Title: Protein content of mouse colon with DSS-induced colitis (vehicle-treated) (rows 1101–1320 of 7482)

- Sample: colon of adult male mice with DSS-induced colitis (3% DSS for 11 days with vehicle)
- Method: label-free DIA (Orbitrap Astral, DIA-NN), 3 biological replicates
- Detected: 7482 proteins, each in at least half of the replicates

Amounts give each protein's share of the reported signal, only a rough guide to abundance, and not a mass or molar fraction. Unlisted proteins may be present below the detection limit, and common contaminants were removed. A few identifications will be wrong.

Idh3b [Q91VA7]: 0.012%; Gda [Q9R111]: 0.012%; Ctsh [P49935]: 0.012%; Mcm2 [P97310]: 0.012%; Fyco1 [Q8VDC1]: 0.012%; Ebp [P70245]: 0.012%; Pdcd6 [P12815]: 0.012%; Ahsa1 [Q8BK64]: 0.012%; Septin11 [Q8C1B7]: 0.012%; Sucla2 [Q9Z2I9]: 0.012%; Rab32 [Q9CZE3]: 0.012%; Vdac3 [Q60931]: 0.012%; Nudc [O35685]: 0.012%.
Gsta4 [P24472]: 0.012%; Gmfb [Q9CQI3]: 0.012%; Rcn3 [Q8BH97]: 0.012%; Atp2b4 [E9Q828]: 0.012%; Lamb1 [P02469]: 0.012%; Ndufc2 [Q9CQ54]: 0.012%; Psmc6 [P62334]: 0.012%; Snrpb/Snrpn [P27048]: 0.012%; Psmd10 [Q9Z2X2]: 0.012%; Fbxo3 [Q9DC63]: 0.012%; Matr3 [Q8K310]: 0.012%; Strap [Q9Z1Z2]: 0.012%; Reep5 [G3X8R0]: 0.012%.
Cd74 [P04441]: 0.012%; Psmd12 [Q9D8W5]: 0.012%; Nif3l1 [Q9EQ80]: 0.012%; Psmd6 [Q99JI4]: 0.012%; Dcaf1 [Q80TR8]: 0.012%; Asns [Q61024]: 0.012%; U2af1 [Q9D883]: 0.012%; Ndrg1 [Q62433]: 0.012%; Ndufs5 [Q99LY9]: 0.012%; Gmpr [Q9DCZ1]: 0.012%; Map4 [P27546]: 0.012%; Aif1 [O70200]: 0.012%; Psmd3 [P14685]: 0.012%.
Ubxn1 [Q922Y1]: 0.012%; Naa25 [Q8BWZ3]: 0.012%; Ndufv1 [Q91YT0]: 0.012%; Hdac4 [Q6NZM9]: 0.012%; Ig kappa chain V-V region HP R16.7 (P01644): 0.012%; Scin [Q60604]: 0.012%; Cpne2 [P59108]: 0.012%; Exosc9 [Q9JHI7]: 0.012%; RTRAF [Q9CQE8]: 0.012%; Dnajc3 [Q91YW3]: 0.012%; Vapa [Q9WV55]: 0.012%; Ces1c [P23953]: 0.012%; Sh3bgrl [Q9JJU8]: 0.012%.
Gusb [P12265]: 0.012%; Jup [Q02257]: 0.012%; Acadm [P45952]: 0.012%; Cdc37 [Q61081]: 0.012%; Plcb3 [P51432]: 0.012%; Cisd1 [Q91WS0]: 0.012%; Letm1 [Q9Z2I0]: 0.012%; Atp1b3 [P97370]: 0.012%; Add1 [Q9QYC0]: 0.012%; Ndufa8 [Q9DCJ5]: 0.012%; Svil [Q8K4L3]: 0.012%; Lbr [Q3U9G9]: 0.012%; Eif3h [Q91WK2]: 0.012%.
Col12a1 [Q60847]: 0.012%; Casp1 [P29452]: 0.012%; Flot2 [Q60634]: 0.012%; Eif3i [Q9QZD9]: 0.012%; Tinagl1 [Q99JR5]: 0.012%; Atp2a3 [B1ATS5]: 0.012%; Clasp2 [Q8BRT1]: 0.012%; Tmed7 [D3YZZ5]: 0.012%; Vps4b [P46467]: 0.012%; Pspc1 [Q8R326]: 0.012%; Etf1 [Q8BWY3]: 0.012%; Ndufa2 [Q9CQ75]: 0.012%; Pdlim5 [Q8CI51]: 0.012%.
Gfus [P23591]: 0.011%; Eif4a3 [Q91VC3]: 0.011%; Gng2 [P63213]: 0.011%; Rps6ka3 [P18654]: 0.011%; Fbln5 [Q9WVH9]: 0.011%; Pfkl [P12382]: 0.011%; Rpl18a [P62717]: 0.011%; Rbbp4 [Q60972]: 0.011%; Ido1 [P28776]: 0.011%; Txndc12 [Q9CQU0]: 0.011%; Tap1 [P21958]: 0.011%; Golph3l [Q8R088]: 0.011%; Dync1i2 [Q3TPJ8]: 0.011%.
Atp6v0a1 [Q9Z1G4]: 0.011%; Cd68 [P31996]: 0.011%; Tbca [P48428]: 0.011%; Ssb [P32067]: 0.011%; Pck2 [A0A0R4J0G0]: 0.011%; Acp1 [Q9D358]: 0.011%; Cope [O89079]: 0.011%; Psmd1 [Q3TXS7]: 0.011%; Ptbp2 [Q91Z31]: 0.011%; Usp14 [Q9JMA1]: 0.011%; Edc4 [A0A0R4J1Q0]: 0.011%; Cd14 [P10810]: 0.011%; Phgdh [Q61753]: 0.011%.
Metap2 [O08663]: 0.011%; Septin9 [Q80UG5]: 0.011%; Syne2 [Q6ZWQ0]: 0.011%; Rae1 [Q8C570]: 0.011%; Tgoln1 [Q62313]: 0.011%; Col15a1 [O35206]: 0.011%; Tra2b [P62996]: 0.011%; Psmc4 [P54775]: 0.011%; Pgm2 [Q7TSV4]: 0.011%; Naga [Q9QWR8]: 0.011%; Tiprl [Q8BH58]: 0.011%; Ptprcap [Q64697]: 0.011%; C1galt1 [Q9JJ06]: 0.011%.
Clu [Q06890]: 0.011%; Aldh1l1 [Q8R0Y6]: 0.011%; Sult1b1 [Q9QWG7]: 0.011%; Khdrbs1 [Q60749]: 0.011%; Epb41l3 [Q9WV92]: 0.011%; Ndufb7 [Q9CR61]: 0.011%; Bak1 [O08734]: 0.011%; Gnb1 [P62874]: 0.011%; Farsb [Q9WUA2]: 0.011%; Pea15 [Q62048]: 0.011%; Apex1 [P28352]: 0.011%; Acad9 [Q8JZN5]: 0.011%; Arpc5l [Q9D898]: 0.011%.
Cog1 [Q9Z160]: 0.011%; Lgals3bp [Q07797]: 0.011%; Ckm [P07310]: 0.011%; Glul [P15105]: 0.011%; Nmt1 [O70310]: 0.011%; Ces2e [Q8BK48]: 0.011%; Scg2 [Q03517]: 0.011%; Tmed4 [Q8R1V4]: 0.011%; Fnbp1 [A2AQ41]: 0.011%; Klk1 [P15947]: 0.011%; Glg1 [Q61543]: 0.011%; Qsox1 [Q8BND5]: 0.011%; Myo6 [V9GX76]: 0.011%.
Myo1a [O88329]: 0.011%; Rala [P63321]: 0.011%; Lrch1 [P62046]: 0.011%; Tpp1 [O89023]: 0.011%; Safb2 [Q80YR5]: 0.011%; Ank2 [S4R2F3]: 0.011%; Mgp [P19788]: 0.011%; Asph [Q8BSY0]: 0.011%; Ptprc [P06800]: 0.011%; Ahnak2 [A0A7N9VR94]: 0.011%; Hip1r [Q9JKY5]: 0.011%; Helz2 [E9QAM5]: 0.011%; Ube2i [P63280]: 0.011%.
Nup160 [Q9Z0W3]: 0.011%; F13a1 [Q8BH61]: 0.011%; Hdgf [P51859]: 0.011%; Sf3b1 [G5E866]: 0.011%; Ddx3x [Q62167]: 0.011%; Psmd7 [P26516]: 0.011%; Hsd17b11 [Q9EQ06]: 0.011%; Camk2d [E9Q1W0]: 0.011%; Col6a1 [Q04857]: 0.011%; Scamp1 [Q8K021]: 0.011%; Nup54 [Q8BTS4]: 0.011%; Snx3 [O70492]: 0.011%; Scamp2 [Q9ERN0]: 0.011%.
Ndufa13 [Q9ERS2]: 0.011%; Atp5mg [Q9CPQ8]: 0.011%; Eif3e [P60229]: 0.011%; Cyfip1 [A0A0R4J119]: 0.011%; Isg15 [Q64339]: 0.011%; Mpst [Q99J99]: 0.011%; Tsn [Q62348]: 0.011%; Lsm3 [P62311]: 0.011%; Sf3a1 [Q8K4Z5]: 0.011%; Ighv1-82 [A0A0B4J1J7]: 0.011%; Vbp1 [P61759]: 0.011%; Arpin [Q9D0A3]: 0.01%; Upp1 [P52624]: 0.01%.
Ociad2 [Q9D8W7]: 0.01%; Palld [Q9ET54]: 0.01%; Arpc1a [Q9R0Q6]: 0.01%; Tax1bp3 [Q9DBG9]: 0.01%; Tpp2 [Q64514]: 0.01%; Npepps [Q11011]: 0.01%; Atp6v1b2 [P62814]: 0.01%; Cab39 [Q06138]: 0.01%; Rer1 [Q9CQU3]: 0.01%; Ppp1r12a [Q9DBR7]: 0.01%; Fermt3 [Q8K1B8]: 0.01%; Lrrfip2 [A0A1L1SSC0]: 0.01%; Os9 [Q8K2C7]: 0.01%.
Rab3d [P35276]: 0.01%; Akr1c19 [G3X9Y6]: 0.01%; S100a16 [Q9D708]: 0.01%; Prkacb [P68181]: 0.01%; Cnn3 [Q9DAW9]: 0.01%; Cpped1 [Q8BFS6]: 0.01%; Ndufb1 [P0DN34]: 0.01%; Htatsf1 [Q8BGC0]: 0.01%; Uap1 [A0A0R4J085]: 0.01%; Cfh [P06909]: 0.01%; Ndufb8 [Q9D6J5]: 0.01%; Mrps21 [P58059]: 0.01%; Dnajc8 [Q6NZB0]: 0.01%.
Fubp3 [A2AJ72]: 0.01%; Abcd3 [P55096]: 0.01%; Eif4g1 [Q6NZJ6]: 0.01%; St6galnac6 [Q9JM95]: 0.01%; Mapre3 [Q6PER3]: 0.01%; Ruvbl1 [P60122]: 0.01%; Shmt1 [P50431]: 0.01%; Kin [Q8K339]: 0.01%; Selenof [Q9ERR7]: 0.01%; Bzw1 [Q9CQC6]: 0.01%; Sf3b3 [Q921M3]: 0.01%; Lonp2 [Q9DBN5]: 0.01%.